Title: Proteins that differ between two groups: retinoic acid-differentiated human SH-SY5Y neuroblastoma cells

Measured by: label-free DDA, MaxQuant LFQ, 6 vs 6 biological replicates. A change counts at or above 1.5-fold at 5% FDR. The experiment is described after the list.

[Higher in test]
* Collagen alpha-1(III) chain (COL3A1) | 4.8-fold, 6/6 agree
* Autophagy-related protein 9A (ATG9A) | 2.8-fold, 6/6 agree
* Calcium-binding and coiled-coil domain-containing protein 1 (CALCOCO1) | 2.7-fold, 6/6 agree
* Tenascin (TNC) | 2.2-fold, 6/6 agree
* Calsyntenin-1 (CLSTN1) | 2-fold, 6/6 agree
* LON peptidase N-terminal domain and RING finger protein 2 (LONRF2) | 2-fold, 6/6 agree
* Protein CLEC16A (CLEC16A) | 1.8-fold, 6/6 agree
* DNA polymerase zeta catalytic subunit (REV3L) | 1.7-fold, 4/4 agree
* Amyloid beta precursor like protein 2 (APLP2) | 1.7-fold, 6/6 agree
* Amyloid-beta precursor protein (APP) | 1.7-fold, 6/6 agree
* Synaptotagmin-11 (SYT11) | 1.6-fold, 6/6 agree
* Protein Niban 1 (NIBAN1) | 1.6-fold, 6/6 agree
* Transferrin receptor protein 1 (TFRC) | 1.6-fold, 6/6 agree
* Semaphorin-4C (SEMA4C) | 1.6-fold, 6/6 agree
* Ras-related protein Rab-11B (RAB11B) | 1.6-fold, 6/6 agree
* Rab proteins geranylgeranyltransferase component A 1 (CHM) | 1.5-fold, 6/6 agree

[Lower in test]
* Galectin-8 (LGALS8) | 3.6-fold, 6/6 agree
* Thyroid receptor-interacting protein 11 (TRIP11) | 2.2-fold, 6/6 agree
* Tectonin beta-propeller repeat-containing protein 1 (TECPR1) | 1.8-fold, 6/6 agree
* Protein sprouty homolog 1 (SPRY1) | 1.7-fold, 5/5 agree
* Ras-related protein Rab-3C (RAB3C) | 1.7-fold, 6/6 agree
* Ectoderm-neural cortex protein 1 (ENC1) | 1.7-fold, 6/6 agree
* Tax1-binding protein 1 (TAX1BP1) | 1.6-fold, 6/6 agree
* Ras-related protein Rab-27B (RAB27B) | 1.5-fold, 6/6 agree

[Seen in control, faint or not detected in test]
* Guanylate cyclase soluble subunit beta-1 (GUCY1B1) | 5/6 replicates
* Leucine-rich repeat-containing protein 58 (LRRC58) | 5/6 replicates

What differed: BCH-HSP-C01 vs DMSO vehicle, in AP4B1 wild type cells. BCH-HSP-C01 is a small molecule identified in a high-content imaging screen for its ability to correct the retention of the autophagy protein ATG9A at the trans-Golgi network in AP-4-deficient cells. Here retinoic acid-differentiated SH-SY5Y neuroblastoma cells with intact AP4B1 were treated with the compound or with DMSO vehicle, and whole-cell proteomes were compared. Its molecular target is not known.

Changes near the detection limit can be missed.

Several transmembrane proteins that traffic through the Golgi and endosomes rise with treatment, including ATG9A, APP, APLP2, calsyntenin-1 and the transferrin receptor. Galectin-8, TAX1BP1 and TECPR1, proteins linked to selective autophagy, fall, as do the secretory-vesicle GTPases RAB3C and RAB27B. Because the compound's target is unknown, these changes may include effects unrelated to AP-4 function.